## Bicoid stability factor (bsf) in Drosophila melanogaster [Q9VJ86]

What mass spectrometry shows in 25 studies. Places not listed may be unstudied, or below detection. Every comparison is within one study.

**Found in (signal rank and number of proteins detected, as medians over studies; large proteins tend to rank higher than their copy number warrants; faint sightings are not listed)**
* flight muscle: no. 72 of 2200 (1 study)
* S2R+ cells: no. 110 of 4200 (1 study)
* testis: no. 390 of 5700 (1 study)
* embryo: no. 270 of 1600 (1 study)
* S2 cells: no. 320 of 1400 (1 study)
* S2 cells (Drosophila melanogaster with Cricket paralysis virus): no. 370 of 1400 (1 study)
* trachea: no. 290 of 700 (1 study)
* larva: no. 880 of 5100 (2 studies, 780 to 990)
* prepupa: no. 1100 of 6900 (1 study)
* midgut: no. 510 of 1400 (3 studies, 370 to 620)
* head: no. 1000 of 5300 (3 studies, 440 to 1500)
* whole body: no. 830 of 3100 (3 studies, 150 to 1300)
* male accessory gland: no. 1000 of 1500 (1 study)

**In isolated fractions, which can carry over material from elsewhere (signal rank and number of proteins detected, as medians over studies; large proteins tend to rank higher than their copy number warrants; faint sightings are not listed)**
* L2-4 cells, final pellet: no. 260 of 3300 (1 study)
* L2-4 cells, membranes: no. 380 of 3900 (1 study)
* Kc167 cells, nucleus: no. 380 of 3600 (1 study)
* S2 cells, lipid droplets: no. 410 of 4100 (1 study)
* L2-4 cells, soluble nuclear extract: no. 490 of 3800 (1 study)
* brain, mitochondria: no. 410 of 2000 (1 study)
* L2-4 cells, chromatin: no. 630 of 3400 (1 study)

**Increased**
* dissected guts of adult female Drosophila melanogaster | P. entomophila infection (16 h) vs uninfected | 2.1x (n=5)

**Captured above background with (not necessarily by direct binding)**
* NeutrAvidin pull-downs of biotinylated proteins from fat body of Drosophila melanogaster larvae 6 h after wing imaginal disc ablation | Golgi Mgat2-TurboID vs cytosolic V5-TurboID labeling | 4.4x (n=3)
* NeutrAvidin pull-downs of biotinylated proteins from fat body of Drosophila melanogaster larvae 6 h after wing imaginal disc ablation | ER BirA*G3-ER vs cytosolic V5-TurboID labeling | 5.1x (n=3)
* co-immunoprecipitates from Drosophila melanogaster tissue | Sickie co-immunoprecipitation vs mCherry control | quantified only in Sickie pull-down (n=3)
* oligo-dT polyA+ RNA pull-downs from Drosophila S2 cells | UV crosslinked vs non-crosslinked | 3.3x (n=3)

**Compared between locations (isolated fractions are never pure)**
* Drosophila melanogaster | jump muscle vs flight muscle | 6x lower (n=2)